Title: Staphylococcus aureus SAUSA300_0816, UPF0337 protein SAUSA300_0816

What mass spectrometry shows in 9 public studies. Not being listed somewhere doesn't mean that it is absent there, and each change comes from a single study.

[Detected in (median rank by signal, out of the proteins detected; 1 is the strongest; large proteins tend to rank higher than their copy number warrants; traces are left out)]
- cultured cells	no. 110 of 1400 (7 studies, 1 to 590)

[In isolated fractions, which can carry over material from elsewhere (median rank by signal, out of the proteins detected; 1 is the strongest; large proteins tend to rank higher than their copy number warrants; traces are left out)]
- cultured cells, cell surface	no. 6 of 560 (1 study)
- cultured cells, culture medium	no. 190 of 950 (2 studies, 140 to 240)

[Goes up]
- 16 h vs 3 h of growth, in cells of Staphylococcus aureus USA300 LAC grown in TSB: 1.9-fold (n=4)
- 16 h vs 3 h of growth, in secreted proteins from Staphylococcus aureus USA300 LAC cultures grown in TSB: 6.3-fold (n=4)

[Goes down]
- 6 µM L15 (5 h) vs DMSO, in Staphylococcus aureus USA300 Lac (JE2) cells: 3.7-fold (n=4)
- cefazolin (16 µg/mL) vs untreated, in Staphylococcus aureus USA300 JE2 cultures in BHI broth: 3.5-fold (n=3)
- growth on bovine serum vs growth on BHI, in Staphylococcus aureus JE2 (MRSA) cultures grown on agar: 4.1-fold (n=5)
- growth in milk vs growth on BHI, in Staphylococcus aureus JE2 (MRSA) cultures grown on agar: 7-fold (n=5)
- growth in milk vs growth on bovine serum, in Staphylococcus aureus JE2 (MRSA) cultures grown on agar: 1.6-fold (n=5)